## xpo5 (Exportin-5) in Danio rerio [A0A8M6Z413]

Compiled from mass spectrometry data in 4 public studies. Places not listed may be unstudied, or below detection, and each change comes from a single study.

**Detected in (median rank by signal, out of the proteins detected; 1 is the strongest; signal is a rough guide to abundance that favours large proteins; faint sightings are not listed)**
- liver | rank 2600 of 5200 (1 study)
- sperm | rank 2800 of 4700 (1 study)
- embryo | rank 3600 of 7700 (1 study)
- larva | rank 3400 of 6000 (1 study)